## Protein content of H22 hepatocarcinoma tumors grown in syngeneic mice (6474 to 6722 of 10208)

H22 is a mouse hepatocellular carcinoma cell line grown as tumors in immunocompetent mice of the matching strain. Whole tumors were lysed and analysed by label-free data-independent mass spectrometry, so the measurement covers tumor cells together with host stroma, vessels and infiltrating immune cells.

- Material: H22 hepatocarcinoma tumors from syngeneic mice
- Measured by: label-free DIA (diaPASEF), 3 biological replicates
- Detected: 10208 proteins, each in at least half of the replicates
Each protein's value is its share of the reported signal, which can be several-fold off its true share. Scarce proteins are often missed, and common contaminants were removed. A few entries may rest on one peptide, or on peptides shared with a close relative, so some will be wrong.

Depdc5 (GATOR1 complex protein DEPDC5): 6.4 ppm; Edem1 (ER degradation-enhancing alpha-mannosidase-like protein 1): 6.4 ppm; Gstt2 (Glutathione S-transferase theta-2): 6.4 ppm; Cdc42ep1 (Cdc42 effector protein 1): 6.4 ppm; Polr3h (DNA-directed RNA polymerase III subunit RPC8): 6.4 ppm; Rrn3 (RNA polymerase I-specific transcription initiation factor RRN3): 6.4 ppm; Lrrn4cl (LRRN4 C-terminal-like protein): 6.4 ppm; Fkbpl (FK506-binding protein-like): 6.3 ppm; Pan2 (PAN2-PAN3 deadenylation complex catalytic subunit Pan2): 6.3 ppm; Rad54l (DNA repair and recombination protein RAD54-like): 6.3 ppm; Mmrn2 (Multimerin-2): 6.3 ppm; Zcchc2 (Zinc finger CCHC domain-containing protein 2): 6.3 ppm; Tmem59 (Transmembrane protein 59): 6.3 ppm; Cdc42ep5 (Cdc42 effector protein 5): 6.3 ppm; Cep41 (Centrosomal protein of 41 kDa): 6.3 ppm; Smox (Spermine oxidase): 6.3 ppm; Ms4a3 (Membrane-spanning 4-domains subfamily A member 3): 6.3 ppm; Cox11 (Cytochrome c oxidase assembly protein COX11, mitochondrial): 6.3 ppm; Atxn1l (Ataxin-1-like): 6.3 ppm; Cma1 (Chymase): 6.3 ppm; Zfyve26 (Zinc finger FYVE domain-containing protein 26): 6.3 ppm; Mtrr (Methionine synthase reductase): 6.3 ppm.
Fitm1 (Fat storage-inducing transmembrane protein 1): 6.3 ppm, seen in 2 of 3; Abhd13 (Protein ABHD13): 6.3 ppm; Ankrd28 (Serine/threonine-protein phosphatase 6 regulatory ankyrin repeat subunit A): 6.3 ppm; Smarcal1 (SWI/SNF-related matrix-associated actin-dependent regulator of chromatin subfamily A-like protein 1): 6.3 ppm; Slc9a1 (Sodium/hydrogen exchanger 1): 6.3 ppm; Cdk5rap1 (Mitochondrial tRNA methylthiotransferase CDK5RAP1): 6.3 ppm; Fer (Tyrosine-protein kinase Fer): 6.3 ppm; Cln3 (Battenin): 6.3 ppm; Tprn (Taperin): 6.3 ppm; Tdrd6 (Tudor domain-containing protein 6): 6.3 ppm; Kptn (KICSTOR complex protein kaptin): 6.3 ppm; Arl11 (ADP-ribosylation factor-like protein 11): 6.3 ppm; Ap5m1 (AP-5 complex subunit mu-1): 6.3 ppm; Atr (Serine/threonine-protein kinase ATR): 6.3 ppm; Tmem68 (DGAT1/2-independent enzyme synthesizing storage lipids): 6.3 ppm; Chic2 (Cysteine-rich hydrophobic domain-containing protein 2): 6.2 ppm; Hycc1 (Hyccin): 6.2 ppm; Stfa2 (Stefin-2): 6.2 ppm; Gabpb1 (GA-binding protein subunit beta-1): 6.2 ppm; Zc3h10 (Zinc finger CCCH domain-containing protein 10): 6.2 ppm; Cdk12 (Cyclin-dependent kinase 12): 6.2 ppm; Mrpl51 (Large ribosomal subunit protein mL51): 6.2 ppm.
Zfp36l1 (mRNA decay activator protein ZFP36L1): 6.2 ppm; Trafd1 (TRAF-type zinc finger domain-containing protein 1): 6.2 ppm; Rnaset2a/Rnaset2b (Ribonuclease T2-A): 6.2 ppm; Gab2 (GRB2-associated-binding protein 2): 6.2 ppm; Osbp2 (Oxysterol-binding protein 2): 6.2 ppm; Rpp21 (Ribonuclease P protein subunit p21): 6.2 ppm; Matcap1 (Microtubule-associated tyrosine carboxypeptidase 1): 6.2 ppm; Snta1 (Alpha-1-syntrophin): 6.2 ppm; Polr3d (DNA-directed RNA polymerase III subunit RPC4): 6.2 ppm; Mrtfb (Myocardin-related transcription factor B): 6.2 ppm; Smyd3 (Histone-lysine N-methyltransferase SMYD3): 6.2 ppm; Mtss1 (Protein MTSS 1): 6.2 ppm; Ttf1 (Transcription termination factor 1): 6.2 ppm; Rrad (GTP-binding protein RAD): 6.2 ppm; Dennd1a (DENN domain-containing protein 1A): 6.2 ppm; Rcbtb1 (RCC1 and BTB domain-containing protein 1): 6.2 ppm; Arid4b (AT-rich interactive domain-containing protein 4B): 6.2 ppm; Cnep1r1 (Nuclear envelope phosphatase-regulatory subunit 1): 6.2 ppm; Fem1b (Protein fem-1 homolog B): 6.2 ppm; Naa38 (N-alpha-acetyltransferase 38, NatC auxiliary subunit): 6.2 ppm; Pafah2 (Platelet-activating factor acetylhydrolase 2, cytoplasmic): 6.2 ppm; Myo1d (Unconventional myosin-Id): 6.2 ppm.
Nphp1 (Nephrocystin-1): 6.2 ppm; Fam89b (Leucine repeat adapter protein 25): 6.2 ppm; Gba2 (Non-lysosomal glucosylceramidase): 6.2 ppm; Mkrn1 (E3 ubiquitin-protein ligase makorin-1): 6.2 ppm; Slc12a6 (Solute carrier family 12 member 6): 6.2 ppm; Tnrc6a (Trinucleotide repeat-containing gene 6A protein): 6.2 ppm; Sike1 (Suppressor of IKBKE 1): 6.2 ppm; Traf1 (TNF receptor-associated factor 1): 6.2 ppm; Vegfa (Vascular endothelial growth factor A, long form): 6.2 ppm; Ptpn13 (Tyrosine-protein phosphatase non-receptor type 13): 6.2 ppm; Tlr7 (Toll-like receptor 7): 6.2 ppm; P01636 (Ig kappa chain V-V region MOPC 149): 6.2 ppm; Ap5b1 (AP-5 complex subunit beta-1): 6.1 ppm; Sin3b (Paired amphipathic helix protein Sin3b): 6.1 ppm; Sec14l2 (SEC14-like protein 2): 6.1 ppm; Tgfb1i1 (Transforming growth factor beta-1-induced transcript 1 protein): 6.1 ppm; Lrrc45 (Leucine-rich repeat-containing protein 45): 6.1 ppm; Marveld1 (MARVEL domain-containing protein 1): 6.1 ppm; Phf23 (PHD finger protein 23): 6.1 ppm; Ammecr1 (Nuclear protein AMMECR1): 6.1 ppm; Wrap53 (Telomerase Cajal body protein 1): 6.1 ppm; Prkd2 (Serine/threonine-protein kinase D2): 6.1 ppm.
Rusf1 (RUS family member 1): 6.1 ppm; Golga1 (Golgin subfamily A member 1): 6.1 ppm; Foxp4 (Forkhead box protein P4): 6.1 ppm; Angel2 (Protein angel homolog 2): 6.1 ppm; Nup42 (Nucleoporin NUP42): 6.1 ppm; Ino80 (Chromatin-remodeling ATPase INO80): 6.1 ppm; Ino80c (INO80 complex subunit C): 6.1 ppm; Mettl2 (tRNA N(3)-cytidine methyltransferase METTL2): 6.1 ppm; Q9CYI0 (Protein Njmu-R1): 6.1 ppm; Rex1bd (Required for excision 1-B domain-containing protein): 6.1 ppm; Pabir1 (P2R1A-PPP2R2A-interacting phosphatase regulator 1): 6.1 ppm; Kif16b (Kinesin-like protein KIF16B): 6.1 ppm; Pcmtd2 (Protein-L-isoaspartate O-methyltransferase domain-containing protein 2): 6.1 ppm; Mme (Neprilysin): 6.1 ppm; Flcn (Folliculin): 6.1 ppm; Klhl11 (Kelch-like protein 11): 6.1 ppm; Klf4 (Krueppel-like factor 4): 6.1 ppm; Nkiras2 (NF-kappa-B inhibitor-interacting Ras-like protein 2): 6.1 ppm; Mef2d (Myocyte-specific enhancer factor 2D): 6.1 ppm; Znf668 (Zinc finger protein 668): 6.1 ppm; Chchd1 (Small ribosomal subunit protein mS37): 6.1 ppm; Trappc6a (Trafficking protein particle complex subunit 6A): 6.1 ppm.
Phospho1 (Phosphoethanolamine/phosphocholine phosphatase): 6.1 ppm; Cyp2e1 (Cytochrome P450 2E1): 6.1 ppm; Slc2a6 (Solute carrier family 2, facilitated glucose transporter member 6): 6.1 ppm; Ppil2 (RING-type E3 ubiquitin-protein ligase PPIL2): 6.1 ppm; Mxra7 (Matrix-remodeling-associated protein 7): 6.1 ppm; Mmp2 (72 kDa type IV collagenase): 6.1 ppm; Gemin6 (Gem-associated protein 6): 6.1 ppm; Q9D9H8 (Mitochondrial protein C2orf69 homolog): 6.1 ppm; Madd (MAP kinase-activating death domain protein): 6.1 ppm; Micos10 (MICOS complex subunit Mic10): 6.1 ppm; Dock3 (Dedicator of cytokinesis protein 3): 6.1 ppm; Scin (Scinderin): 6 ppm; Kctd15 (BTB/POZ domain-containing protein KCTD15): 6 ppm; Hmgn5 (High mobility group nucleosome-binding domain-containing protein 5): 6 ppm; Tgif2 (Homeobox protein TGIF2): 6 ppm; L3hypdh (Trans-L-3-hydroxyproline dehydratase): 6 ppm; Miga2 (Mitoguardin 2): 6 ppm; Alg14 (UDP-N-acetylglucosamine transferase subunit ALG14): 6 ppm; Recql (ATP-dependent DNA helicase Q1): 6 ppm; Micall1 (MICAL-like protein 1): 6 ppm; Vps54 (Vacuolar protein sorting-associated protein 54): 6 ppm; Sap30l (Histone deacetylase complex subunit SAP30L): 6 ppm.
Mapk8 (Mitogen-activated protein kinase 8): 6 ppm; Aptx (Aprataxin): 6 ppm; Itgb2l (Integrin beta-2-like protein): 6 ppm; Fkbp14 (Peptidyl-prolyl cis-trans isomerase FKBP14): 6 ppm; Rxrb (Retinoic acid receptor RXR-beta): 6 ppm; Gstk1 (Glutathione S-transferase kappa 1): 6 ppm; Nubpl (Iron-sulfur cluster transfer protein NUBPL): 6 ppm; Nsun4 (5-cytosine rRNA methyltransferase NSUN4): 6 ppm; Bard1 (BRCA1-associated RING domain protein 1): 6 ppm; Slco4a1 (Solute carrier organic anion transporter family member 4A1): 6 ppm, seen in 2 of 3; Pxdc1 (PX domain-containing protein 1): 6 ppm; P2ry2 (P2Y purinoceptor 2): 6 ppm; Myot (Myotilin): 6 ppm; Inpp4a (Inositol polyphosphate-4-phosphatase type I A): 6 ppm; Ccn2 (CCN family member 2): 6 ppm; Sphk1 (Sphingosine kinase 1): 6 ppm; Hsd3b7 (3 beta-hydroxysteroid dehydrogenase type 7): 6 ppm; Pmm1 (Phosphomannomutase 1): 6 ppm; Sirt6 (NAD-dependent protein deacylase sirtuin-6): 6 ppm; Mbtps2 (Membrane-bound transcription factor site-2 protease): 6 ppm; Sema4a (Semaphorin-4A): 6 ppm; Ddx59 (Probable ATP-dependent RNA helicase DDX59): 6 ppm.
Fgd3 (FYVE, RhoGEF and PH domain-containing protein 3): 6 ppm; Sdhaf2 (Succinate dehydrogenase assembly factor 2, mitochondrial): 5.9 ppm; Abhd4 ((Lyso)-N-acylphosphatidylethanolamine lipase): 5.9 ppm; Col11a1 (Collagen alpha-1(XI) chain): 5.9 ppm, seen in 2 of 3; Fdft1 (Squalene synthase): 5.9 ppm; Igkv9-120 (Immunoglobulin kappa chain variable 9-120): 5.9 ppm; Pdzd8 (PDZ domain-containing protein 8): 5.9 ppm; Dcp1a (mRNA-decapping enzyme 1A): 5.9 ppm; Pex10 (Peroxisome biogenesis factor 10): 5.9 ppm; Alox8 (Polyunsaturated fatty acid lipoxygenase ALOX8): 5.9 ppm, seen in 2 of 3; Lrba (Lipopolysaccharide-responsive and beige-like anchor protein): 5.9 ppm; Sharpin (Sharpin): 5.9 ppm; Pdilt (Protein disulfide-isomerase-like protein of the testis): 5.9 ppm; Bnip3 (BCL2/adenovirus E1B 19 kDa protein-interacting protein 3): 5.9 ppm; Myo19 (Unconventional myosin-XIX): 5.9 ppm; Amn1 (Protein AMN1 homolog): 5.9 ppm; Atg4a (Cysteine protease ATG4A): 5.9 ppm; Ocrl (Inositol polyphosphate 5-phosphatase OCRL): 5.9 ppm; Actr8 (Actin-related protein 8): 5.9 ppm; Hscb (Iron-sulfur cluster co-chaperone protein HscB): 5.9 ppm; Mfsd3 (Major facilitator superfamily domain-containing protein 3): 5.9 ppm; Sh3d19 (SH3 domain-containing protein 19): 5.9 ppm.
Dusp11 (RNA/RNP complex-1-interacting phosphatase): 5.9 ppm; Wdr59 (GATOR2 complex protein WDR59): 5.9 ppm; Sh3bgrl2 (SH3 domain-binding glutamic acid-rich-like protein 2): 5.9 ppm; Celsr3 (Cadherin EGF LAG seven-pass G-type receptor 3): 5.9 ppm; Slc25a15 (Mitochondrial ornithine transporter 1): 5.8 ppm; Garnl3 (GTPase-activating Rap/Ran-GAP domain-like protein 3): 5.8 ppm; Cdk14 (Cyclin-dependent kinase 14): 5.8 ppm; Hfe (Hereditary hemochromatosis protein homolog): 5.8 ppm; Dmac2l (ATP synthase subunit s, mitochondrial): 5.8 ppm; Lsm1 (U6 snRNA-associated Sm-like protein LSm1): 5.8 ppm; Dtl (Denticleless protein homolog): 5.8 ppm; Acsf3 (Malonate--CoA ligase ACSF3, mitochondrial): 5.8 ppm; Dcaf5 (DDB1- and CUL4-associated factor 5): 5.8 ppm; Senp7 (Sentrin-specific protease 7): 5.8 ppm; Lpin2 (Phosphatidate phosphatase LPIN2): 5.8 ppm; Abat (4-aminobutyrate aminotransferase, mitochondrial): 5.8 ppm; Trip6 (Thyroid receptor-interacting protein 6): 5.8 ppm; Tubgcp6 (Gamma-tubulin complex component 6): 5.8 ppm; Polr3g (DNA-directed RNA polymerase III subunit RPC7): 5.8 ppm; Prr14 (Proline-rich protein 14): 5.8 ppm; Rassf1 (Ras association domain-containing protein 1): 5.8 ppm; Plcb1 (1-phosphatidylinositol 4,5-bisphosphate phosphodiesterase beta-1): 5.8 ppm.
Cyp2s1 (Cytochrome P450 2S1): 5.8 ppm; Ltc4s (Leukotriene C4 synthase): 5.8 ppm; Fstl1 (Follistatin-related protein 1): 5.8 ppm; Ssbp3 (Single-stranded DNA-binding protein 3): 5.8 ppm; Dock6 (Dedicator of cytokinesis protein 6): 5.8 ppm; Lrrc8e (Volume-regulated anion channel subunit LRRC8E): 5.8 ppm; Nkap (NF-kappa-B-activating protein): 5.8 ppm; Kat5 (Histone acetyltransferase KAT5): 5.8 ppm; Bltp3b (Bridge-like lipid transfer protein family member 3B): 5.8 ppm; Stard8 (StAR-related lipid transfer protein 8): 5.8 ppm; Map1a (Microtubule-associated protein 1A): 5.8 ppm; Zfx (Zinc finger X-chromosomal protein): 5.8 ppm; Ano8 (Anoctamin-8): 5.8 ppm; Fpr1 (fMet-Leu-Phe receptor): 5.8 ppm; Snx29 (Sorting nexin-29): 5.8 ppm; Zcchc24 (Zinc finger CCHC domain-containing protein 24): 5.8 ppm; Dxo (Decapping and exoribonuclease protein): 5.7 ppm; Snrk (SNF-related serine/threonine-protein kinase): 5.7 ppm; Slc25a16 (Solute carrier family 25 member 16): 5.7 ppm; Pstpip2 (Proline-serine-threonine phosphatase-interacting protein 2): 5.7 ppm; Mms22l (Protein MMS22-like): 5.7 ppm; Tor4a (Torsin-4A): 5.7 ppm.
Trip4 (Activating signal cointegrator 1): 5.7 ppm; Pamr1 (Inactive serine protease PAMR1): 5.7 ppm; Il33 (Interleukin-33): 5.7 ppm; Phospho2 (Pyridoxal phosphate phosphatase PHOSPHO2): 5.7 ppm; Eif1ad (Probable RNA-binding protein EIF1AD): 5.7 ppm; Tspan9 (Tetraspanin-9): 5.7 ppm; Gzmb (Granzyme B(G,H)): 5.7 ppm; Capn7 (Calpain-7): 5.7 ppm; Cdan1 (Codanin-1): 5.7 ppm; Tmem87b (Transmembrane protein 87B): 5.7 ppm; Rc3h1 (Roquin-1): 5.7 ppm; Stard5 (StAR-related lipid transfer protein 5): 5.7 ppm; Crot (Peroxisomal carnitine O-octanoyltransferase): 5.7 ppm; Engase (Cytosolic endo-beta-N-acetylglucosaminidase): 5.7 ppm; Ppp6r2 (Serine/threonine-protein phosphatase 6 regulatory subunit 2): 5.7 ppm; Adat3 (Probable inactive tRNA-specific adenosine deaminase-like protein 3): 5.7 ppm; P3h4 (Endoplasmic reticulum protein SC65): 5.7 ppm; Gfap (Glial fibrillary acidic protein): 5.7 ppm, seen in 2 of 3; Acvr1 (Activin receptor type-1): 5.7 ppm; Traf6 (TNF receptor-associated factor 6): 5.7 ppm; Jmjd8 (JmjC domain-containing protein 8): 5.7 ppm; Ap5z1 (AP-5 complex subunit zeta-1): 5.7 ppm.
Prune2 (Protein prune homolog 2): 5.7 ppm; Hint3 (Adenosine 5'-monophosphoramidase HINT3): 5.7 ppm; Usb1 (U6 snRNA phosphodiesterase 1): 5.7 ppm; Rsrc1 (Serine/Arginine-related protein 53): 5.7 ppm; Cyp4b1 (Cytochrome P450 4B1): 5.6 ppm; Snrnp25 (U11/U12 small nuclear ribonucleoprotein 25 kDa protein): 5.6 ppm; Pbx3 (Pre-B-cell leukemia transcription factor 3): 5.6 ppm.